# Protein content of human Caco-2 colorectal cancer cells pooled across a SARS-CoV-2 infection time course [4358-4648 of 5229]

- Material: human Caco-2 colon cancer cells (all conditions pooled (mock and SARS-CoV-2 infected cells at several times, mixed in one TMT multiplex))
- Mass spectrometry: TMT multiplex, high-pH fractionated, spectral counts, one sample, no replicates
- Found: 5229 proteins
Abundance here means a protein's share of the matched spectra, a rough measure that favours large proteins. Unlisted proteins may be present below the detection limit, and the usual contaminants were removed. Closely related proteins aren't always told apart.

| gene | protein name | abundance (ppm) |
| --- | --- | --- |
| DAG1 | Dystroglycan 1 | 37 |
| OTUD4 | OTU domain-containing protein 4 | 37 |
| HMGA2 | High mobility group protein HMGI-C | 37 |
| HSPA13 | Heat shock 70 kDa protein 13 | 37 |
| MRPL55 | Large ribosomal subunit protein mL55 | 37 |
| SRP19 | Signal recognition particle 19 kDa protein | 30 |
| TRMU | Mitochondrial tRNA-specific 2-thiouridylase 1 | 30 |
| ECD | Protein ecdysoneless homolog | 30 |
| TYMP | Thymidine phosphorylase | 30 |
| SEPTIN6 | Septin-6 | 30 |
| GNB4 | Guanine nucleotide-binding protein subunit beta-4 | 30 |
| PPP2R5C | Serine/threonine-protein phosphatase 2A 56 kDa regulatory subunit gamma isoform | 30 |
| PPP3CB | Serine/threonine-protein phosphatase 2B catalytic subunit beta isoform | 30 |
| SCAF4 | SR-related and CTD-associated factor 4 | 30 |
| RAB27A | Ras-related protein Rab-27A | 30 |
| EZH2 | Histone-lysine N-methyltransferase EZH2 | 30 |
| SLCO2B1 | Solute carrier organic anion transporter family member 2B1 | 30 |
| ME3 | NADP-dependent malic enzyme, mitochondrial | 30 |
| SLC67A1 | Solute carrier family 67 member A1 | 30 |
| SDCBP2 | Syntenin-2 | 30 |
| SUDS3 | Sin3 histone deacetylase corepressor complex component SDS3 | 30 |
| ETNK1 | Ethanolamine kinase 1 | 30 |
| SCO1 | Protein SCO1 homolog, mitochondrial | 30 |
| ACTR1B | Beta-centractin | 30 |
| PI4K2B | Phosphatidylinositol 4-kinase type 2-beta | 30 |
| TRAPPC2 | Trafficking protein particle complex subunit 2 | 30 |
| TSPAN15 | Tetraspanin-15 | 30 |
| AFG1L | AFG1-like ATPase | 30 |
| KCT2 | Keratinocyte-associated transmembrane protein 2 | 30 |
| TMEM179B | Transmembrane protein 179B | 30 |
| RADX | RPA-related protein RADX | 30 |
| ROMO1 | Reactive oxygen species modulator 1 | 30 |
| SREBF1 | Sterol regulatory element-binding protein 1 | 30 |
| AGFG2 | Arf-GAP domain and FG repeat-containing protein 2 | 30 |
| TXNL4B | Thioredoxin-like protein 4B | 30 |
| HSBP1 | Heat shock factor-binding protein 1 | 30 |
| NDUFC1 | NADH dehydrogenase [ubiquinone] 1 subunit C1, mitochondrial | 30 |
| RNASET2 | Ribonuclease T2 | 30 |
| HABP4 | Intracellular hyaluronan-binding protein 4 | 30 |
| CEACAM1 | Cell adhesion molecule CEACAM1 | 30 |
| PGPEP1 | Pyroglutamyl-peptidase 1 | 30 |
| MRPL57 | Large ribosomal subunit protein mL63 | 30 |
| PLXNA1 | Plexin-A1 | 30 |
| ACSL1 | Long-chain-fatty-acid--CoA ligase 1 | 30 |
| TIMP2 | Metalloproteinase inhibitor 2 | 30 |
| COA6 | Cytochrome c oxidase assembly factor 6 homolog | 30 |
| HIKESHI | Protein Hikeshi | 30 |
| FHL1 | Four and a half LIM domains protein 1 | 30 |
| APOBR | Apolipoprotein B receptor | 30 |
| TMBIM6 | Bax inhibitor 1 | 30 |
| TSPO | Translocator protein | 30 |
| IFNGR1 | Interferon gamma receptor 1 | 30 |
| GOLT1B | Vesicle transport protein GOT1B | 30 |
| NDUFB1 | NADH dehydrogenase [ubiquinone] 1 beta subcomplex subunit 1 | 30 |
| PPP1R11 | E3 ubiquitin-protein ligase PPP1R11 | 30 |
| LYST | Lysosomal-trafficking regulator | 30 |
| PPIC | Peptidyl-prolyl cis-trans isomerase C | 30 |
| RAB3D | Ras-related protein Rab-3D | 30 |
| ZNF706 | Zinc finger protein 706 | 30 |
| REPIN1 | DNA-binding protein REPIN1 | 30 |
| CKMT1A | Creatine kinase U-type, mitochondrial | 30 |
| MAL2 | Protein MAL2 | 30 |
| POLR3C | DNA-directed RNA polymerase III subunit RPC3 | 30 |
| OTUD6B | Deubiquitinase OTUD6B | 30 |
| GDAP1 | Ganglioside-induced differentiation-associated protein 1 | 30 |
| FLYWCH2 | FLYWCH family member 2 | 30 |
| LGMN | Legumain | 30 |
| ECSIT | Evolutionarily conserved signaling intermediate in Toll pathway, mitochondrial | 30 |
| ANP32E | Acidic leucine-rich nuclear phosphoprotein 32 family member E | 30 |
| CTDSP1 | Carboxy-terminal domain RNA polymerase II polypeptide A small phosphatase 1 | 30 |
| MMGT1 | ER membrane protein complex subunit 5 | 30 |
| COMMD4 | COMM domain-containing protein 4 | 30 |
| QTRT2 | Queuine tRNA-ribosyltransferase accessory subunit 2 | 30 |
| RAB20 | Ras-related protein Rab-20 | 30 |
| MIOS | GATOR2 complex protein MIOS | 30 |
| WDR37 | WD repeat-containing protein 37 | 30 |
| UQCRH | Cytochrome b-c1 complex subunit 6, mitochondrial | 30 |
| SRBD1 | S1 RNA-binding domain-containing protein 1 | 30 |
| TRAPPC6B | Trafficking protein particle complex subunit 6B | 30 |
| ZNF22 | Zinc finger protein 22 | 30 |
| GTF2A2 | Transcription initiation factor IIA subunit 2 | 30 |
| UNC13D | Protein unc-13 homolog D | 30 |
| GALNT5 | Polypeptide N-acetylgalactosaminyltransferase 5 | 30 |
| DHRS3 | Short-chain dehydrogenase/reductase 3 | 30 |
| TM7SF2 | Delta(14)-sterol reductase TM7SF2 | 30 |
| FUCA1 | Tissue alpha-L-fucosidase | 30 |
| ASGR1 | Asialoglycoprotein receptor 1 | 30 |
| GTF2B | Transcription initiation factor IIB | 30 |
| ASRGL1 | Isoaspartyl peptidase/L-asparaginase | 30 |
| PTS | 6-pyruvoyl tetrahydrobiopterin synthase | 30 |
| KCNAB2 | Voltage-gated potassium channel subunit beta-2 | 30 |
| ORC1 | Origin recognition complex subunit 1 | 30 |
| MRPL51 | Large ribosomal subunit protein mL51 | 30 |
| WDR45B | WD repeat domain phosphoinositide-interacting protein 3 | 30 |
| ANKRD54 | Ankyrin repeat domain-containing protein 54 | 30 |
| CHCHD4 | Mitochondrial intermembrane space import and assembly protein 40 | 30 |
| CHMP6 | Charged multivesicular body protein 6 | 30 |
| CYBA | Cytochrome b-245 light chain | 30 |
| TAPT1 | Transmembrane anterior posterior transformation protein 1 homolog | 30 |
| ORMDL2 | ORM1-like protein 2 | 30 |
| INTS11 | Integrator complex subunit 11 | 30 |
| SPRYD7 | SPRY domain-containing protein 7 | 30 |
| GLT8D1 | Glycosyltransferase 8 domain-containing protein 1 | 30 |
| SMYD5 | Protein-lysine N-trimethyltransferase SMYD5 | 30 |
| ARMC6 | Armadillo repeat-containing protein 6 | 30 |
| MZT2B | Mitotic-spindle organizing protein 2B | 30 |
| TAF9 | Transcription initiation factor TFIID subunit 9 | 30 |
| DHX57 | Putative ATP-dependent RNA helicase DHX57 | 30 |
| C8orf82 | UPF0598 protein C8orf82 | 30 |
| SFXN4 | Sideroflexin-4 | 30 |
| AAGAB | Alpha- and gamma-adaptin-binding protein p34 | 30 |
| TMEM65 | Transmembrane protein 65 | 30 |
| COX15 | Heme A synthase COX15 | 30 |
| TMEM30B | Cell cycle control protein 50B | 30 |
| TAB1 | TGF-beta-activated kinase 1 and MAP3K7-binding protein 1 | 30 |
| ARMC10 | Armadillo repeat-containing protein 10 | 30 |
| CXCR4 | C-X-C chemokine receptor type 4 | 30 |
| ALAD | Delta-aminolevulinic acid dehydratase | 30 |
| ANXA8 | Annexin A8 | 30 |
| NDUFB7 | NADH dehydrogenase [ubiquinone] 1 beta subcomplex subunit 7 | 30 |
| LUM | Lumican | 30 |
| UBE2E1 | Ubiquitin-conjugating enzyme E2 E1 | 30 |
| CFAP298 | Cilia- and flagella-associated protein 298 | 30 |
| CCZ1 | Vacuolar fusion protein CCZ1 homolog | 30 |
| EFR3A | Protein EFR3 homolog A | 30 |
| DR1 | Protein Dr1 | 30 |
| TMEM62 | Transmembrane protein 62 | 30 |
| TAF10 | Transcription initiation factor TFIID subunit 10 | 30 |
| TRIM32 | E3 ubiquitin-protein ligase TRIM32 | 30 |
| RIN1 | Ras and Rab interactor 1 | 30 |
| NFYC | Nuclear transcription factor Y subunit gamma | 30 |
| MRPL10 | Large ribosomal subunit protein uL10m | 30 |
| ASCC1 | Activating signal cointegrator 1 complex subunit 1 | 30 |
| ATXN7L3B | Ataxin-7-like protein 3B | 30 |
| MRPS33 | Small ribosomal subunit protein mS33 | 30 |
| MTRR | Methionine synthase reductase | 30 |
| PEF1 | Peflin | 30 |
| STAP2 | Signal-transducing adaptor protein 2 | 30 |
| USP25 | Ubiquitin carboxyl-terminal hydrolase 25 | 30 |
| ERG28 | Ergosterol biosynthetic protein 28 homolog | 30 |
| MGAT4A | Alpha-1,3-mannosyl-glycoprotein 4-beta-N-acetylglucosaminyltransferase A | 30 |
| EIF4EBP1 | Eukaryotic translation initiation factor 4E-binding protein 1 | 30 |
| TMEM160 | Transmembrane protein 160 | 30 |
| DTD1 | D-aminoacyl-tRNA deacylase 1 | 30 |
| MRPL42 | Large ribosomal subunit protein mL42 | 30 |
| OSTC | Oligosaccharyltransferase complex subunit OSTC | 30 |
| ULBP2 | UL16-binding protein 2 | 30 |
| ALG8 | Dolichyl pyrophosphate Glc1Man9GlcNAc2 alpha-1,3-glucosyltransferase | 30 |
| CFAP54 | Cilia- and flagella-associated protein 54 | 30 |
| SDHAF2 | Succinate dehydrogenase assembly factor 2, mitochondrial | 30 |
| AIG1 | Androgen-induced gene 1 protein | 30 |
| THEM6 | Protein THEM6 | 30 |
| TMEM70 | Transmembrane protein 70, mitochondrial | 30 |
| DLG3 | Disks large homolog 3 | 30 |
| GFM2 | Ribosome-releasing factor 2, mitochondrial | 30 |
| PPP1R14B | Protein phosphatase 1 regulatory subunit 14B | 30 |
| DTNBP1 | Dysbindin | 30 |
| ARL5B | ADP-ribosylation factor-like protein 5B | 30 |
| UBAC1 | Ubiquitin-associated domain-containing protein 1 | 30 |
| ELOVL1 | Very long chain fatty acid elongase 1 | 30 |
| WASH6P | WAS protein family homolog 6 | 30 |
| QTRT1 | Queuine tRNA-ribosyltransferase catalytic subunit 1 | 30 |
| AGXT2 | Alanine--glyoxylate aminotransferase 2, mitochondrial | 30 |
| COMMD5 | COMM domain-containing protein 5 | 30 |
| TMX4 | Thioredoxin-related transmembrane protein 4 | 30 |
| STEEP1 | STING ER exit protein | 30 |
| ATP13A3 | Polyamine-transporting ATPase 13A3 | 30 |
| MMTAG2 | Multiple myeloma tumor-associated protein 2 | 30 |
| MTARC1 | Mitochondrial amidoxime-reducing component 1 | 30 |
| MRPS17 | Small ribosomal subunit protein uS17m | 30 |
| IQGAP3 | Ras GTPase-activating-like protein IQGAP3 | 30 |
| MANBA | Beta-mannosidase | 30 |
| RAB27B | Ras-related protein Rab-27B | 30 |
| STK38L | Serine/threonine-protein kinase 38-like | 30 |
| CLIC5 | Chloride intracellular channel protein 5 | 30 |
| HPS6 | BLOC-2 complex member HPS6 | 30 |
| CDK9 | Cyclin-dependent kinase 9 | 30 |
| TMOD1 | Tropomodulin-1 | 30 |
| BCR | Breakpoint cluster region protein | 30 |
| CAB39L | Calcium-binding protein 39-like | 30 |
| PUM2 | Pumilio homolog 2 | 30 |
| KIF1C | Kinesin-like protein KIF1C | 30 |
| DNM1 | Dynamin-1 | 30 |
| SMARCA2 | SWI/SNF-related matrix-associated actin-dependent regulator of chromatin subfamily A member 2 | 30 |
| STK3 | Serine/threonine-protein kinase 3 | 30 |
| RUFY2 | RUN and FYVE domain-containing protein 2 | 30 |
| ITPKA | Inositol-trisphosphate 3-kinase A | 30 |
| USP11 | Ubiquitin carboxyl-terminal hydrolase 11 | 30 |
| TACC3 | Transforming acidic coiled-coil-containing protein 3 | 30 |
| FADS2 | Acyl-CoA 6-desaturase | 30 |
| PTPRM | Receptor-type tyrosine-protein phosphatase mu | 30 |
| SRCAP | Helicase SRCAP | 30 |
| CIP2A | Protein CIP2A | 30 |
| P3H4 | Endoplasmic reticulum protein SC65 | 30 |
| SETD2 | Histone-lysine N-methyltransferase SETD2 | 30 |
| GOLPH3L | Golgi phosphoprotein 3-like | 30 |
| ANO10 | Anoctamin-10 | 30 |
| SLC35A4 | SLC35A4 upstream open reading frame protein | 30 |
| MEN1 | Menin | 30 |
| RNF113A | E3 ubiquitin-protein ligase RNF113A | 30 |
| MAP3K7 | Mitogen-activated protein kinase kinase kinase 7 | 30 |
| RAB29 | Ras-related protein Rab-7L1 | 30 |
| HDAC3 | Histone deacetylase 3 | 30 |
| EVI5 | Ecotropic viral integration site 5 protein homolog | 30 |
| IGF1R | Insulin-like growth factor 1 receptor | 30 |
| CEACAM5 | Cell adhesion molecule CEACAM5 | 30 |
| AGT | Angiotensinogen | 30 |
| ADA | Adenosine deaminase | 30 |
| CHEK2 | Serine/threonine-protein kinase Chk2 | 30 |
| GLCE | D-glucuronyl C5-epimerase | 30 |
| B3GAT3 | Galactosylgalactosylxylosylprotein 3-beta-glucuronosyltransferase 3 | 30 |
| GATB | Glutamyl-tRNA(Gln) amidotransferase subunit B, mitochondrial | 30 |
| BUD23 | 18S rRNA (guanine-N(7))-methyltransferase | 30 |
| TM9SF1 | Transmembrane 9 superfamily member 1 | 30 |
| MRPS12 | Small ribosomal subunit protein uS12m | 30 |
| BCKDK | Branched-chain alpha-ketoacid dehydrogenase kinase | 30 |
| CCDC85C | Coiled-coil domain-containing protein 85C | 30 |
| TYW5 | tRNA wybutosine-synthesizing protein 5 | 30 |
| SLC7A7 | Y+L amino acid transporter 1 | 30 |
| ZNF629 | Zinc finger protein 629 | 30 |
| FOXJ3 | Forkhead box protein J3 | 30 |
| STIM2 | Stromal interaction molecule 2 | 30 |
| MRPS30 | Large ribosomal subunit protein mL65 | 30 |
| TMEM245 | Transmembrane protein 245 | 30 |
| HOOK2 | Protein Hook homolog 2 | 30 |
| TBC1D22A | TBC1 domain family member 22A | 30 |
| GTF3C2 | General transcription factor 3C polypeptide 2 | 30 |
| SRGAP1 | SLIT-ROBO Rho GTPase-activating protein 1 | 30 |
| ALKBH5 | RNA demethylase ALKBH5 | 30 |
| RINT1 | RAD50-interacting protein 1 | 30 |
| PFKFB4 | 6-phosphofructo-2-kinase/fructose-2,6-bisphosphatase 4 | 30 |
| JMJD1C | Probable JmjC domain-containing histone demethylation protein 2C | 30 |
| CUL7 | Cullin-7 | 30 |
| ARSA | Arylsulfatase A | 30 |
| WIPF1 | WAS/WASL-interacting protein family member 1 | 30 |
| SORBS3 | Vinexin | 30 |
| PHF14 | PHD finger protein 14 | 30 |
| ENPP4 | Bis(5'-adenosyl)-triphosphatase ENPP4 | 30 |
| FBXO3 | F-box only protein 3 | 30 |
| ZMYM2 | Zinc finger MYM-type protein 2 | 30 |
| USP36 | Ubiquitin carboxyl-terminal hydrolase 36 | 30 |
| COMMD9 | COMM domain-containing protein 9 | 30 |
| TDP1 | Tyrosyl-DNA phosphodiesterase 1 | 30 |
| MAN2C1 | Alpha-mannosidase 2C1 | 30 |
| METTL5 | rRNA N(6)-adenosine-methyltransferase METTL5 | 30 |
| PLCB1 | 1-phosphatidylinositol 4,5-bisphosphate phosphodiesterase beta-1 | 30 |
| WDR26 | WD repeat-containing protein 26 | 30 |
| GBA3 | Cytosolic beta-glucosidase | 30 |
| SMG9 | Nonsense-mediated mRNA decay factor SMG9 | 30 |
| EGLN1 | Egl nine homolog 1 | 30 |
| MTMR12 | Myotubularin-related protein 12 | 30 |
| C1orf50 | Uncharacterized protein C1orf50 | 30 |
| MTG1 | Mitochondrial ribosome-associated GTPase 1 | 30 |
| MTR | Methionine synthase | 30 |
| ADO | 2-aminoethanethiol dioxygenase | 30 |
| CDK5RAP2 | CDK5 regulatory subunit-associated protein 2 | 30 |
| METTL26 | Methyltransferase-like 26 | 30 |
| RNF170 | E3 ubiquitin-protein ligase RNF170 | 30 |
| CLMN | Calmin | 30 |
| DUS3L | tRNA-dihydrouridine(47) synthase [NAD(P)(+)]-like | 30 |
| SGTB | Small glutamine-rich tetratricopeptide repeat-containing protein beta | 30 |
| NSUN4 | 5-cytosine rRNA methyltransferase NSUN4 | 30 |
| SLC25A46 | Mitochondrial outer membrane protein SLC25A46 | 30 |
| RFT1 | Man(5)GlcNAc(2)-PP-dolichol translocation protein RFT1 | 30 |
| USP6NL | USP6 N-terminal-like protein | 30 |
| PXDN | Peroxidasin homolog | 30 |
| ANKS1A | Ankyrin repeat and SAM domain-containing protein 1A | 30 |
| CIAO2B | Cytosolic iron-sulfur assembly component 2B | 30 |
| VMA12 | Vacuolar ATPase assembly protein VMA12 | 30 |
| TNFAIP8 | Tumor necrosis factor alpha-induced protein 8 | 30 |
| C1orf174 | UPF0688 protein C1orf174 | 30 |
| GCNT3 | Beta-1,3-galactosyl-O-glycosyl-glycoprotein beta-1,6-N-acetylglucosaminyltransferase 3 | 30 |
| H6PD | GDH/6PGL endoplasmic bifunctional protein | 30 |
| RIGI | Antiviral innate immune response receptor RIG-I | 30 |
| RB1 | Retinoblastoma-associated protein | 30 |
| GPX1 | Glutathione peroxidase 1 | 30 |
| CTH | Cystathionine gamma-lyase | 30 |
| COL18A1 | Collagen alpha-1(XVIII) chain | 30 |
| PPM1F | Protein phosphatase 1F | 30 |
| VPS41 | Vacuolar protein sorting-associated protein 41 homolog | 30 |
| SGSH | N-sulphoglucosamine sulphohydrolase | 30 |
| ARSL | Arylsulfatase L | 30 |
| PGGT1B | Geranylgeranyl transferase type-1 subunit beta | 30 |
| ADAM17 | Disintegrin and metalloproteinase domain-containing protein 17 | 30 |
| MLLT1 | Protein ENL | 30 |
| NOTCH2 | Neurogenic locus notch homolog protein 2 | 30 |
| BCL2L1 | Bcl-2-like protein 1 | 30 |
| PTPRJ | Receptor-type tyrosine-protein phosphatase eta | 30 |
| IRF3 | Interferon regulatory factor 3 | 30 |
| NAA30 | N-alpha-acetyltransferase 30 | 30 |
| PON3 | Serum paraoxonase/lactonase 3 | 30 |